CINV2 – Alkaline/neutral invertase CINV2, Arabidopsis thaliana

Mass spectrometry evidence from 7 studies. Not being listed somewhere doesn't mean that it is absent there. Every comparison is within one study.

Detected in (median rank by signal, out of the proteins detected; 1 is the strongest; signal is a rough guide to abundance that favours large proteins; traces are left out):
- whole plant: rank 2700 of 7700 (2 studies, 2300 to 3200)
- seedling: rank 2500 of 6200 (4 studies, 1000 to 4500)
- seed: rank 5400 of 7800 (1 study)

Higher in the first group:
- Arabidopsis thaliana plants | nitrogen starvation vs control with nitrogen, in atg5 knockout | 2.4× (n=4)
- Arabidopsis thaliana plants | carbon starvation vs control with carbon, in atg7 knockout | 1.6× (n=4)
- Arabidopsis thaliana plants | nitrogen starvation vs control with nitrogen, in atg8 nine-gene mutant | 1.8× (n=4)